== Rattus norvegicus Lhpp, Phospholysine phosphohistidine inorganic pyrophosphate phosphatase ==

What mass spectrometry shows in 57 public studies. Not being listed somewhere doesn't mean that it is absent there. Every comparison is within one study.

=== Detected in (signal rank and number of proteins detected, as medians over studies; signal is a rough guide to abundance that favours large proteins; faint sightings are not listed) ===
urine — no. 240 of 1900 (1 study)
trigeminal ganglion — no. 710 of 4800 (1 study)
PC12 cells — no. 850 of 3900 (1 study)
primary hepatocytes — no. 630 of 2200 (1 study)
liver — no. 880 of 3300 (12 studies, middle half 740 to 990)
kidney — no. 1000 of 4000 (6 studies, 870 to 1400)
brain — no. 1000 of 3200 (9 studies, middle half 940 to 1500)
kidney tubules — no. 1400 of 5900 (1 study)
cerebellar white matter — no. 1300 of 4900 (1 study)
cortical neurons — no. 1400 of 4700 (1 study)
glomerulus — no. 1700 of 6200 (1 study)
spinal cord — no. 1600 of 5500 (4 studies, 990 to 4600)
INS-1E cells — no. 2300 of 10000 (1 study)
neocortex — no. 1400 of 3300 (1 study)
cerebral cortex — no. 1500 of 3900 (1 study)
cerebellum molecular layer — no. 1800 of 5100 (1 study)
spinal dorsal horn — no. 1100 of 1700 (1 study)
visual cortex — no. 1200 of 1900 (1 study)
oligodendrocyte precursor cells — no. 1600 of 3400 (1 study)
hippocampus — no. 1900 of 4800 (7 studies, 990 to 2900)
lateral septum — no. 1800 of 3800 (1 study)
medial amygdala — no. 2000 of 4500 (1 study)
testis — no. 1600 of 2900 (3 studies, 1600 to 2000)
frontal cortex — no. 2400 of 5800 (2 studies, 1500 to 3200)
ovary — no. 1600 of 2400 (1 study)
right atrium — no. 2800 of 5700 (1 study)
prostate — no. 2400 of 3900 (1 study)
INS-1 832/13 cells — no. 2200 of 3200 (1 study)
RCS cells — no. 2300 of 3400 (1 study)
NR8383 cells — no. 3200 of 6000 (1 study)
left atrium — no. 3100 of 5600 (1 study)
right ventricle — no. 3400 of 5300 (1 study)
submandibular gland — no. 3200 of 4700 (1 study)
left ventricle — no. 3500 of 5400 (1 study)
lung — no. 4800 of 7600 (2 studies, 2500 to 7100)
neurointermediate lobe of pituitary — no. 4600 of 7000 (1 study)

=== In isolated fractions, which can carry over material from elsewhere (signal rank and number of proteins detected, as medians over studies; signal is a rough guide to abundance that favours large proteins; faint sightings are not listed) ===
INS-1E cells, cytoplasm — no. 1100 of 6800 (1 study)

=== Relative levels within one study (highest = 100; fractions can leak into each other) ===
liver 100, brain 100, kidney 86, testis 26, down to lung 23
kidney 100, skeletal muscle 41, testis 34, lung 22
fractions of INS-1E cells: cytoplasm 100, whole 33, nucleus 3, membranes 1

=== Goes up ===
angiotumoroids of primary rat breast tumor cells co-cultured with adipose-derived microvascular fragments in low-attachment culture vs spheroids of rat adipose-derived microvascular fragments grown in low-attachment culture | angiotumoroid (tumor cells plus microvascular fragments) vs microvascular fragment spheroid | 1.6x (n=4)
liver microsomal fraction of adult male Wistar rats | morphine (10 mg/kg daily, 10 days) vs saline control | 1.7x (n=3)

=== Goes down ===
colonic epithelial cells isolated from male Wistar Munich rats | bile acid diet (1% w/w, 10 days) vs control diet | 1.7x (n=5)

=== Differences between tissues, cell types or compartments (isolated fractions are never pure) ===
Rattus norvegicus INS-1E cells | cytoplasm vs total lysate | 2.2x higher (n=3)
Rattus norvegicus INS-1E cells | membrane fraction vs total lysate | 32x lower (n=3)
Rattus norvegicus INS-1E cells | nucleus vs total lysate | 6.3x lower (n=3)
Rattus norvegicus | kidney vs lung | 4.2x higher (n=8, technical repeats)
Rattus norvegicus | lung vs kidney | 4.8x lower (n=4)
heart tissue of rats | right atrium vs right ventricle | 1.8x higher (n=3)
Rattus norvegicus | leg muscle vs kidney | 2.3x lower (n=4)
Rattus norvegicus | testis vs liver, both fresh frozen | 4.8x lower (n=4)
Rattus norvegicus | testis vs kidney | 2.8x lower (n=4)